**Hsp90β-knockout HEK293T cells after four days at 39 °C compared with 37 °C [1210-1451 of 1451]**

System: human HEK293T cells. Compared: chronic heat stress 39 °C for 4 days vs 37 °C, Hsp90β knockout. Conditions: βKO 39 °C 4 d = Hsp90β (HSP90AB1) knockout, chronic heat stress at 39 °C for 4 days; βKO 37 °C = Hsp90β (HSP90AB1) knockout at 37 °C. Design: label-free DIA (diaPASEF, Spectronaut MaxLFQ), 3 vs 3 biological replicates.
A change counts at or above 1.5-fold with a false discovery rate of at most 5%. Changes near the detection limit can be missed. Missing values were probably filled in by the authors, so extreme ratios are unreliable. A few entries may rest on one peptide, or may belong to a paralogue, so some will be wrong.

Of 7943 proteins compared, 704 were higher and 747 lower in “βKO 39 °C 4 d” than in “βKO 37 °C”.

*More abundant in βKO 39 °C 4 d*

| Symbol | Protein | Factor | Same direction in | q |
| --- | --- | --- | --- | --- |
| SLC30A5 | Proton-coupled zinc antiporter SLC30A5 | 1.6× | 3/3 | 0.005 |
| STX6 | Syntaxin-6 | 1.6× | 3/3 | 0.002 |
| CNN2 | Calponin-2 | 1.6× | 3/3 | 7e-05 |
| YAP1 | Transcriptional coactivator YAP1 | 1.6× | 3/3 | 0.0001 |
| EFR3A | Protein EFR3 homolog A | 1.6× | 3/3 | 0.0009 |
| DR1 | Protein Dr1 | 1.6× | 3/3 | 0.007 |
| AKAP17A | A-kinase anchor protein 17A | 1.6× | 3/3 | 0.0003 |
| UBE2L6 | Ubiquitin/ISG15-conjugating enzyme E2 L6 | 1.6× | 3/3 | 0.002 |
| SAP30L | Histone deacetylase complex subunit SAP30L | 1.6× | 3/3 | 0.003 |
| CLCC1 | Chloride channel CLIC-like protein 1 | 1.6× | 3/3 | 0.0004 |
| VARS2 | Valyl-tRNA synthetase | 1.6× | 3/3 | 0.0003 |
| HELZ2 | 3'-5' exoribonuclease HELZ2 | 1.6× | 3/3 | 0.007 |
| EVI5L | EVI5-like protein | 1.5× | 3/3 | 0.001 |
| ARMCX3 | Armadillo repeat-containing X-linked protein 3 | 1.5× | 3/3 | 0.0001 |
| CAND2 | Cullin-associated NEDD8-dissociated protein 2 | 1.5× | 3/3 | 4e-05 |
| GABARAPL1 | Gamma-aminobutyric acid receptor-associated protein-like 1 | 1.5× | 3/3 | 0.02 |
| ARID3A | AT-rich interactive domain-containing protein 3A | 1.5× | 3/3 | 0.0001 |
| ARPC1A | Actin-related protein 2/3 complex subunit 1A | 1.5× | 3/3 | 0.01 |
| HPCAL4 | Hippocalcin-like protein 4 | 1.5× | 3/3 | 0.0003 |
| GOLGA4 | Golgin subfamily A member 4 | 1.5× | 3/3 | 0.002 |
| DYNLT3 | Dynein light chain Tctex-type 3 | 1.5× | 3/3 | 0.002 |
| DST | Dystonin | 1.5× | 3/3 | 0.002 |
| TROAP | Tastin | 1.5× | 3/3 | 0.006 |
| SEC22B | Vesicle-trafficking protein SEC22b | 1.5× | 3/3 | 0.0001 |
| FXYD6 | FXYD domain-containing ion transport regulator 6 | 1.5× | 3/3 | 0.009 |
| PRADC1 | Protease-associated domain-containing protein 1 | 1.5× | 3/3 | 0.02 |
| ARSK | Arylsulfatase K | 1.5× | 3/3 | 0.005 |
| PI4K2A | Phosphatidylinositol 4-kinase type 2-alpha | 1.5× | 3/3 | 6e-05 |
| CHCHD6 | MICOS complex subunit MIC25 | 1.5× | 3/3 | 5e-05 |
| RAB31 | Ras-related protein Rab-31 | 1.5× | 3/3 | 0.002 |
| TM7SF3 | Transmembrane 7 superfamily member 3 | 1.5× | 3/3 | 0.0005 |
| POMGNT2 | Protein O-linked-mannose beta-1,4-N-acetylglucosaminyltransferase 2 | 1.5× | 3/3 | 0.001 |
| OTULINL | Inactive ubiquitin thioesterase OTULINL | 1.5× | 3/3 | 0.001 |
| EPB41L5 | Band 4.1-like protein 5 | 1.5× | 3/3 | 0.003 |
| GLG1 | Golgi apparatus protein 1 | 1.5× | 3/3 | 0.0001 |
| DNM1 | Dynamin-1 | 1.5× | 3/3 | 0.0003 |
| TLE4 | Transducin-like enhancer protein 4 | 1.5× | 3/3 | 0.0003 |
| ANXA6 | Annexin A6 | 1.5× | 3/3 | 4e-05 |
| PLAT | Tissue-type plasminogen activator | 1.5× | 3/3 | 0.009 |
| CD46 | Membrane cofactor protein | 1.5× | 3/3 | 0.009 |
| PGLS | 6-phosphogluconolactonase | 1.5× | 3/3 | 4e-05 |
| GRAMD4 | GRAM domain-containing protein 4 | 1.5× | 3/3 | 0.001 |
| KIAA0319L | Dyslexia-associated protein KIAA0319-like protein | 1.5× | 3/3 | 0.0003 |
| CD59 | CD59 glycoprotein | 1.5× | 3/3 | 5e-05 |
| H6PD | GDH/6PGL endoplasmic bifunctional protein | 1.5× | 3/3 | 0.0005 |
| MAP1B | Microtubule-associated protein 1B | 1.5× | 3/3 | 8e-05 |
| SYNJ2BP-COX16 | Cytochrome c oxidase assembly protein COX16 homolog, mitochondrial | 1.5× | 3/3 | 6e-05 |
| HOOK2 | Protein Hook homolog 2 | 1.5× | 3/3 | 0.03 |
| ANXA11 | Annexin A11 | 1.5× | 3/3 | 5e-05 |
| NFYC | Nuclear transcription factor Y subunit gamma | 1.5× | 3/3 | 9e-05 |
| TJAP1 | Tight junction-associated protein 1 | 1.5× | 3/3 | 0.0009 |
| YWHAQ | 14-3-3 protein theta | 1.5× | 3/3 | 0.0008 |
| HMGA2 | High mobility group protein HMGI-C | 1.5× | 3/3 | 0.003 |
| FUT11 | GDP-fucose protein O-fucosyltransferase 4 | 1.5× | 3/3 | 0.03 |
| PDIA6 | Protein disulfide-isomerase A6 | 1.5× | 3/3 | 0.0001 |
| PHKA2 | Phosphorylase b kinase regulatory subunit alpha, liver isoform | 1.5× | 3/3 | 0.0006 |
| TFAP2A | Transcription factor AP-2-alpha | 1.5× | 3/3 | 0.002 |
| BCKDK | Branched-chain alpha-ketoacid dehydrogenase kinase | 1.5× | 3/3 | 0.0007 |
| MBOAT2 | Membrane-bound glycerophospholipid O-acyltransferase 2 | 1.5× | 3/3 | 0.0009 |
| NEK7 | Serine/threonine-protein kinase Nek7 | 1.5× | 3/3 | 8e-05 |
| LPIN1 | Phosphatidate phosphatase LPIN1 | 1.5× | 3/3 | 0.02 |
| SEPTIN10 | Septin-10 | 1.5× | 3/3 | 0.0007 |
| SMARCA2 | SWI/SNF-related matrix-associated actin-dependent regulator of chromatin subfamily A member 2 | 1.5× | 3/3 | 0.0002 |
| HS1BP3 | HCLS1-binding protein 3 | 1.5× | 3/3 | 0.0005 |
| SIL1 | Nucleotide exchange factor SIL1 | 1.5× | 3/3 | 0.0002 |
| GORAB | RAB6-interacting golgin | 1.5× | 3/3 | 0.003 |
| MIGA1 | Mitoguardin 1 | 1.5× | 3/3 | 0.01 |
| POMT1 | Protein O-mannosyl-transferase 1 | 1.5× | 3/3 | 0.002 |
| SWAP70 | Switch-associated protein 70 | 1.5× | 3/3 | 0.0004 |
| GALNT16 | Polypeptide N-acetylgalactosaminyltransferase 16 | 1.5× | 3/3 | 0.002 |
| STX12 | Syntaxin-12 | 1.5× | 3/3 | 0.0001 |
| PCIF1 | mRNA (2'-O-methyladenosine-N(6)-)-methyltransferase | 1.5× | 3/3 | 0.006 |
| ITFG1 | T-cell immunomodulatory protein | 1.5× | 3/3 | 0.0007 |
| GUSB | Beta-glucuronidase | 1.5× | 3/3 | 0.0005 |
| NT5DC2 | 5'-nucleotidase domain-containing protein 2 | 1.5× | 3/3 | 0.0003 |
| ZNF385A | Zinc finger protein 385A | 1.5× | 3/3 | 0.003 |
| DSE | Dermatan-sulfate epimerase | 1.5× | 3/3 | 0.04 |
| PRKCB | Protein kinase C beta type | 1.5× | 3/3 | 0.0001 |
| YIF1B | Protein YIF1B | 1.5× | 3/3 | 0.0002 |
| STK39 | STE20/SPS1-related proline-alanine-rich protein kinase | 1.5× | 3/3 | 0.009 |
| KIF5C | Kinesin heavy chain isoform 5C | 1.5× | 3/3 | 4e-05 |
| ERLIN2 | Erlin-2 | 1.5× | 3/3 | 7e-05 |
| LEMD2 | LEM domain-containing protein 2 | 1.5× | 3/3 | 0.0002 |
| SCRN3 | Secernin-3 | 1.5× | 3/3 | 0.0002 |
| QPRT | Nicotinate-nucleotide pyrophosphorylase [carboxylating] | 1.5× | 3/3 | 0.0005 |
| WDR37 | WD repeat-containing protein 37 | 1.5× | 3/3 | 0.002 |
| INPPL1 | Phosphatidylinositol 3,4,5-trisphosphate 5-phosphatase 2 | 1.5× | 3/3 | 6e-05 |
| PHAF1 | Phagosome assembly factor 1 | 1.5× | 3/3 | 0.0005 |
| MINDY1 | Ubiquitin carboxyl-terminal hydrolase MINDY-1 | 1.5× | 3/3 | 0.02 |
| DHRS11 | Dehydrogenase/reductase SDR family member 11 | 1.5× | 3/3 | 0.0002 |
| MSL3 | MSL complex subunit 3 | 1.5× | 3/3 | 0.01 |
| SMIM11 | Small integral membrane protein 11 | 1.5× | 3/3 | 0.007 |
| GEMIN8 | Gem-associated protein 8 | 1.5× | 3/3 | 0.03 |
| ARMC9 | LisH domain-containing protein ARMC9 | 1.5× | 3/3 | 0.003 |
| CISD1 | CDGSH iron-sulfur domain-containing protein 1 | 1.5× | 3/3 | 0.002 |
| PIR | Pirin | 1.5× | 3/3 | 4e-05 |
| ZNF703 | Zinc finger protein 703 | 1.5× | 3/3 | 0.007 |
| KLHL22 | Kelch-like protein 22 | 1.5× | 3/3 | 0.001 |
| FRRS1 | Ferric-chelate reductase 1 | 1.5× | 3/3 | 0.01 |
| HIP1 | Huntingtin-interacting protein 1 | 1.5× | 3/3 | 0.0001 |

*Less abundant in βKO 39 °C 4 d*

| Gene name | Protein name | Factor | Same direction in | q |
| --- | --- | --- | --- | --- |
| CDC42EP1 | Cdc42 effector protein 1 | 1.6× | 3/3 | 0.001 |
| FBRSL1 | Fibrosin-1-like protein | 1.6× | 3/3 | 0.0002 |
| MCM8 | DNA helicase MCM8 | 1.6× | 3/3 | 0.002 |
| PTCD3 | Small ribosomal subunit protein mS39 | 1.6× | 3/3 | 5e-05 |
| RBBP9 | Serine hydrolase RBBP9 | 1.6× | 3/3 | 0.0003 |
| PUS1 | Pseudouridylate synthase 1 homolog | 1.6× | 3/3 | 0.0002 |
| MRPL17 | Large ribosomal subunit protein bL17m | 1.6× | 3/3 | 4e-05 |
| PISD | Phosphatidylserine decarboxylase proenzyme, mitochondrial | 1.6× | 3/3 | 0.0006 |
| TARBP1 | tRNA (guanosine(18)-2'-O)-methyltransferase TARBP1 | 1.6× | 3/3 | 0.002 |
| PATZ1 | POZ-, AT hook-, and zinc finger-containing protein 1 | 1.6× | 3/3 | 0.002 |
| ANGEL2 | Protein angel homolog 2 | 1.6× | 3/3 | 0.003 |
| TFB1M | Dimethyladenosine transferase 1, mitochondrial | 1.6× | 3/3 | 4e-05 |
| SLC5A6 | Sodium-dependent multivitamin transporter | 1.6× | 3/3 | 3e-05 |
| LRATD2 | Protein LRATD2 | 1.6× | 3/3 | 5e-05 |
| ESF1 | ESF1 homolog | 1.6× | 3/3 | 0.0002 |
| OTUD5 | OTU domain-containing protein 5 | 1.6× | 3/3 | 0.002 |
| DARS2 | Aspartate--tRNA ligase, mitochondrial | 1.6× | 3/3 | 0.0004 |
| CLP1 | Polyribonucleotide 5'-hydroxyl-kinase Clp1 | 1.6× | 3/3 | 6e-05 |
| CTPS1 | CTP synthase 1 | 1.6× | 3/3 | 6e-05 |
| RWDD4 | RWD domain-containing protein 4 | 1.6× | 3/3 | 5e-05 |
| MRPL57 | Large ribosomal subunit protein mL63 | 1.6× | 3/3 | 0.0001 |
| MRPS23 | Small ribosomal subunit protein mS23 | 1.6× | 3/3 | 4e-05 |
| MAZ | MYC-associated zinc finger protein (Purine-binding transcription factor), isoform CRA_e | 1.6× | 3/3 | 0.007 |
| ZNF598 | E3 ubiquitin-protein ligase ZNF598 | 1.6× | 3/3 | 3e-05 |
| MRPS18C | Small ribosomal subunit protein bS18m | 1.6× | 3/3 | 0.002 |
| RPL36A/RPL36AL | Large ribosomal subunit protein eL42 | 1.6× | 3/3 | 0.0001 |
| EIF5A | Eukaryotic translation initiation factor 5A-1 | 1.6× | 3/3 | 0.0001 |
| POP4 | Ribonuclease P protein subunit p29 | 1.6× | 3/3 | 3e-05 |
| POLR1A | DNA-directed RNA polymerase I subunit RPA1 | 1.6× | 3/3 | 8e-05 |
| ADISSP | Adipose-secreted signaling protein | 1.6× | 3/3 | 0.0006 |
| HMCES | Abasic site processing protein HMCES | 1.6× | 3/3 | 0.0001 |
| CMTR1 | Cap-specific mRNA (nucleoside-2'-O-)-methyltransferase 1 | 1.6× | 3/3 | 9e-05 |
| LY6E | Lymphocyte antigen 6E | 1.6× | 3/3 | 0.03 |
| USP13 | Ubiquitin carboxyl-terminal hydrolase 13 | 1.6× | 3/3 | 9e-05 |
| SAP30 | Histone deacetylase complex subunit SAP30 | 1.6× | 3/3 | 0.0007 |
| PDCD4 | Programmed cell death protein 4 | 1.6× | 3/3 | 0.0004 |
| CNBP | CCHC-type zinc finger nucleic acid binding protein | 1.6× | 3/3 | 8e-05 |
| POM121 | Nuclear envelope pore membrane protein POM 121 | 1.6× | 3/3 | 0.0006 |
| LOC102724159 | Uncharacterized protein | 1.6× | 3/3 | 0.004 |
| FBL | rRNA 2'-O-methyltransferase fibrillarin | 1.6× | 3/3 | 0.0008 |
| MRPL45 | Large ribosomal subunit protein mL45 | 1.6× | 3/3 | 4e-05 |
| EXO1 | Exonuclease 1 | 1.6× | 3/3 | 0.005 |
| PDF | Peptide deformylase, mitochondrial | 1.6× | 3/3 | 0.0002 |
| PIK3R2 | Phosphatidylinositol 3-kinase regulatory subunit beta | 1.6× | 3/3 | 0.0004 |
| MRPL18 | Large ribosomal subunit protein uL18m | 1.6× | 3/3 | 0.0002 |
| POLR1E | DNA-directed RNA polymerase I subunit RPA49 | 1.6× | 3/3 | 9e-05 |
| MRPL43 | Large ribosomal subunit protein mL43 | 1.6× | 3/3 | 4e-05 |
| ERI1 | 3'-5' exoribonuclease 1 | 1.5× | 3/3 | 0.0001 |
| POLR1C | DNA-directed RNA polymerases I and III subunit RPAC1 | 1.5× | 3/3 | 0.0002 |
| NAA16 | N-alpha-acetyltransferase 16, NatA auxiliary subunit | 1.5× | 3/3 | 0.009 |
| NOL7 | U3 small nucleolar RNA-associated protein NOL7 | 1.5× | 3/3 | 0.0003 |
| OARD1 | ADP-ribose glycohydrolase OARD1 | 1.5× | 3/3 | 0.0005 |
| MRPL16 | Large ribosomal subunit protein uL16m | 1.5× | 3/3 | 4e-05 |
| TTC39C | Tetratricopeptide repeat protein 39C | 1.5× | 3/3 | 0.0008 |
| KEAP1 | Kelch-like ECH-associated protein 1 | 1.5× | 3/3 | 0.0001 |
| KRI1 | Protein KRI1 homolog | 1.5× | 3/3 | 0.001 |
| ACY1 | Aminoacylase-1 | 1.5× | 3/3 | 0.002 |
| MRPL39 | Large ribosomal subunit protein mL39 | 1.5× | 3/3 | 3e-05 |
| DCUN1D5 | DCN1-like protein 5 | 1.5× | 3/3 | 0.0002 |
| CDC42EP2 | Cdc42 effector protein 2 | 1.5× | 3/3 | 0.006 |
| MRPL32 | Large ribosomal subunit protein bL32m | 1.5× | 3/3 | 8e-05 |
| IMP4 | U3 small nucleolar ribonucleoprotein protein IMP4 | 1.5× | 3/3 | 0.0002 |
| BRIX1 | Ribosome biogenesis protein BRX1 homolog | 1.5× | 3/3 | 0.0009 |
| RPS26 | Small ribosomal subunit protein eS26 | 1.5× | 3/3 | 0.0004 |
| LYRM2 | LYR motif-containing protein 2 | 1.5× | 3/3 | 7e-05 |
| EXOSC1 | Exosome complex component CSL4 | 1.5× | 3/3 | 0.0001 |
| PDLIM7 | PDZ and LIM domain protein 7 | 1.5× | 3/3 | 0.0003 |
| FECH | Ferrochelatase, mitochondrial | 1.5× | 3/3 | 9e-05 |
| TSEN34 | tRNA-splicing endonuclease subunit Sen34 | 1.5× | 3/3 | 0.0002 |
| CCNA2 | Cyclin-A2 | 1.5× | 3/3 | 0.0001 |
| TATDN1 | Deoxyribonuclease TATDN1 | 1.5× | 3/3 | 7e-05 |
| ISL2 | Insulin gene enhancer protein ISL-2 | 1.5× | 3/3 | 0.002 |
| NOM1 | Nucleolar MIF4G domain-containing protein 1 | 1.5× | 3/3 | 6e-05 |
| SFXN2 | Sideroflexin-2 | 1.5× | 3/3 | 0.0003 |
| GNAI3 | Guanine nucleotide-binding protein G(i) subunit alpha-3 | 1.5× | 3/3 | 0.0005 |
| POLE4 | DNA polymerase epsilon subunit 4 | 1.5× | 3/3 | 0.0007 |
| NAGLU | Alpha-N-acetylglucosaminidase | 1.5× | 3/3 | 0.0002 |
| HDHD5 | Haloacid dehalogenase-like hydrolase domain-containing 5 | 1.5× | 3/3 | 0.0001 |
| RPS8 | Small ribosomal subunit protein eS8 | 1.5× | 3/3 | 6e-05 |
| DESI1 | Desumoylating isopeptidase 1 | 1.5× | 3/3 | 0.003 |
| MT-CO3 | Cytochrome c oxidase subunit 3 | 1.5× | 3/3 | 0.03 |
| TRIP13 | Pachytene checkpoint protein 2 homolog | 1.5× | 3/3 | 0.0002 |
| AATF | Protein AATF | 1.5× | 3/3 | 7e-05 |
| PRIM1 | DNA primase small subunit | 1.5× | 3/3 | 3e-05 |
| MTIF2 | Translation initiation factor IF-2, mitochondrial | 1.5× | 3/3 | 0.0007 |
| ZBTB11 | Zinc finger and BTB domain-containing protein 11 | 1.5× | 3/3 | 0.006 |
| TMA16 | Translation machinery-associated protein 16 | 1.5× | 3/3 | 0.0001 |
| NHERF2 | Na(+)/H(+) exchange regulatory cofactor NHE-RF2 | 1.5× | 3/3 | 0.0001 |
| NT5DC3 | 5'-nucleotidase domain-containing protein 3 | 1.5× | 3/3 | 0.001 |
| BZW1 | eIF5-mimic protein 2 | 1.5× | 3/3 | 4e-05 |
| AP4M1 | AP-4 complex subunit mu-1 | 1.5× | 3/3 | 0.03 |
| MED26 | Mediator of RNA polymerase II transcription subunit 26 | 1.5× | 3/3 | 0.001 |
| ACSL3 | Fatty acid CoA ligase Acsl3 | 1.5× | 3/3 | 6e-05 |
| RPS16 | Small ribosomal subunit protein uS9 | 1.5× | 3/3 | 0.0003 |
| G3BP1 | Ras GTPase-activating protein-binding protein 1 | 1.5× | 3/3 | 7e-05 |
| ACADS | Short-chain specific acyl-CoA dehydrogenase, mitochondrial | 1.5× | 3/3 | 0.003 |
| SCO2 | Protein SCO2 homolog, mitochondrial | 1.5× | 3/3 | 0.0002 |
| MRPS31 | Small ribosomal subunit protein mS31 | 1.5× | 3/3 | 4e-05 |
| MRPL55 | Large ribosomal subunit protein mL55 | 1.5× | 3/3 | 0.0003 |
| METTL13 | eEF1A lysine and N-terminal methyltransferase | 1.5× | 3/3 | 0.0002 |
| PDCD2L | Programmed cell death protein 2-like | 1.5× | 3/3 | 0.001 |
| RNF14 | E3 ubiquitin-protein ligase RNF14 | 1.5× | 3/3 | 0.001 |
| NME6 | Nucleoside diphosphate kinase 6 | 1.5× | 3/3 | 0.03 |
| MPHOSPH9 | M-phase phosphoprotein 9 | 1.5× | 3/3 | 0.04 |
| TIMM13 | Mitochondrial import inner membrane translocase subunit Tim13 | 1.5× | 3/3 | 4e-05 |
| BCCIP | BRCA2 and CDKN1A-interacting protein | 1.5× | 3/3 | 0.0003 |
| NGDN | Neuroguidin | 1.5× | 3/3 | 0.0005 |
| MRPL11 | Large ribosomal subunit protein uL11m | 1.5× | 3/3 | 0.0005 |
| SBNO1 | Protein strawberry notch homolog 1 | 1.5× | 3/3 | 0.0002 |
| POLR1H | DNA-directed RNA polymerase I subunit RPA12 | 1.5× | 3/3 | 0.002 |
| PSMG1 | Proteasome assembly chaperone 1 | 1.5× | 3/3 | 0.0005 |
| MCAT | Malonyl-CoA-acyl carrier protein transacylase, mitochondrial | 1.5× | 3/3 | 9e-05 |
| SATB2 | DNA-binding protein SATB2 | 1.5× | 3/3 | 0.02 |
| RPL9 | Large ribosomal subunit protein uL6 | 1.5× | 3/3 | 0.0003 |
| ABCF2 | ATP-binding cassette sub-family F member 2 | 1.5× | 3/3 | 8e-05 |
| MGA | MAX gene-associated protein | 1.5× | 3/3 | 0.002 |
| DNTTIP2 | Deoxynucleotidyltransferase terminal-interacting protein 2 | 1.5× | 3/3 | 0.0001 |
| TDG | G/T mismatch-specific thymine DNA glycosylase | 1.5× | 3/3 | 0.0005 |
| SEH1L | Nucleoporin SEH1 | 1.5× | 3/3 | 0.002 |
| MRM2 | rRNA methyltransferase 2, mitochondrial | 1.5× | 3/3 | 0.001 |
| IMP3 | U3 small nucleolar ribonucleoprotein protein IMP3 | 1.5× | 3/3 | 0.0003 |
| POLR3K | DNA-directed RNA polymerase III subunit RPC10 | 1.5× | 3/3 | 4e-05 |
| NAV1 | Neuron navigator 1 | 1.5× | 3/3 | 0.01 |
| KTI12 | Protein KTI12 homolog | 1.5× | 3/3 | 0.001 |
| IBA57 | Iron-sulfur cluster assembly factor IBA57, mitochondrial | 1.5× | 3/3 | 0.0001 |
| CHMP2B | Charged multivesicular body protein 2b | 1.5× | 3/3 | 0.004 |
| POLR3C | DNA-directed RNA polymerase III subunit RPC3 | 1.5× | 3/3 | 0.0004 |
| RPL22L1 | Ribosomal protein eL22-like | 1.5× | 3/3 | 0.001 |
| LDHA | L-lactate dehydrogenase A chain | 1.5× | 3/3 | 0.0001 |
| TRAF6 | TNF receptor-associated factor 6 | 1.5× | 3/3 | 0.0004 |
| ITPRID2 | Protein ITPRID2 | 1.5× | 3/3 | 0.03 |
| SPRYD3 | SPRY domain-containing protein 3 | 1.5× | 3/3 | 0.0002 |
| CENPB | Major centromere autoantigen B | 1.5× | 3/3 | 0.002 |
| COA5 | Cytochrome c oxidase assembly factor 5 | 1.5× | 3/3 | 0.04 |
| EBNA1BP2 | Probable rRNA-processing protein EBP2 | 1.5× | 3/3 | 0.0004 |
| RPS29 | Small ribosomal subunit protein uS14 | 1.5× | 3/3 | 0.0003 |
| CHML | Rab proteins geranylgeranyltransferase component A 2 | 1.5× | 3/3 | 0.003 |
| RPS6 | Small ribosomal subunit protein eS6 | 1.5× | 3/3 | 0.0009 |
| MRPL33 | Large ribosomal subunit protein bL33m | 1.5× | 3/3 | 0.0008 |
| NSUN2 | RNA cytosine C(5)-methyltransferase NSUN2 | 1.5× | 3/3 | 5e-05 |
| QTRT1 | Queuine tRNA-ribosyltransferase catalytic subunit 1 | 1.5× | 3/3 | 0.001 |
| PUS3 | tRNA pseudouridine(38/39) synthase | 1.5× | 3/3 | 0.0007 |